## Putative pab1-binding protein (CTHT_0061050), Chaetomium thermophilum

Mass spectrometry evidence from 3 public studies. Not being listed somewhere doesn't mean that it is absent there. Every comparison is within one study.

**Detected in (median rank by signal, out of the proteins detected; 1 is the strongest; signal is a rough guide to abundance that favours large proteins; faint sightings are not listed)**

* cultured cells — no. 870 of 5000 (1 study)
* mycelium — no. 860 of 3700 (1 study)

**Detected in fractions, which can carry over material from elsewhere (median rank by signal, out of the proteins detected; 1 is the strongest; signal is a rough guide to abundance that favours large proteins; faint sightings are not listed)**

* cultured cells, high-molecular-weight SEC fractions — no. 300 of 3000 (1 study)